# NUCB2 (Uncharacterized protein), Sus scrofa

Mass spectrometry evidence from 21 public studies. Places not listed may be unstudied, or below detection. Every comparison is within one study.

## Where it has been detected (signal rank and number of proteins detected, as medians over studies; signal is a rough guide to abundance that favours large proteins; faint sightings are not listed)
anterior pituitary cells	rank 150 of 6400 (1 study)
pancreas	rank 190 of 6500 (2 studies, 180 to 200)
endometrium	rank 410 of 5100 (1 study)
pancreatic ductal organoids	rank 520 of 8300 (1 study)
skeletal muscle	rank 610 of 3000 (1 study)
airway leukocytes	rank 560 of 2400 (1 study)
liver	rank 1100 of 5600 (1 study)
jejunum (Sus scrofa domesticus with Porcine epidemic diarrhea virus)	rank 600 of 1300 (1 study)
left atrium	rank 1200 of 5200 (1 study)
cecum	rank 1000 of 3500 (1 study)
stomach pylorus	rank 980 of 3000 (1 study)
ileum	rank 1000 of 3300 (1 study)
vocal fold	rank 730 of 1600 (1 study)
jejunum	rank 1100 of 3500 (1 study)
right atrium	rank 1400 of 5200 (1 study)
distal colon	rank 1100 of 3200 (1 study)
left ventricle	rank 1400 of 5000 (1 study)
right ventricle	rank 1500 of 5000 (1 study)
granulosa cells	rank 1400 of 3700 (2 studies, 1200 to 1500)
jejunum	rank 830 of 1300 (1 study)
duodenum	rank 1400 of 3500 (1 study)
caudate nucleus	rank 1700 of 5100 (1 study)
breast	rank 1200 of 2200 (1 study)
lung	rank 1900 of 4600 (1 study)
proximal colon	rank 1800 of 3500 (1 study)
stomach fundus	rank 1600 of 2400 (1 study)
lung	rank 2200 of 4200 (2 studies, 1500 to 3000)
lung upper lobe	rank 1900 of 2900 (1 study)
lung lower lobe	rank 2000 of 3200 (1 study)

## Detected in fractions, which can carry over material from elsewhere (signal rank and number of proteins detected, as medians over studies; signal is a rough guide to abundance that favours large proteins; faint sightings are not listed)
seminal plasma, extracellular vesicles	rank 420 of 1800 (1 study)

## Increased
jejunum of 7-day-old piglets; PEDV infection vs uninfected control: 1.8-fold (n=7)
skeletal muscle (tibialis cranialis) of 3.5-month-old pigs; Duchenne muscular dystrophy model (DMD exon 52 deletion) vs wild type: 2.9-fold (n=3)

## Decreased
backfat of Ningxiang barrow pigs; 240 days vs 60 days of age: 1.6-fold (n=3)
backfat of Ningxiang barrow pigs; 360 days vs 60 days of age: 1.4-fold (n=3)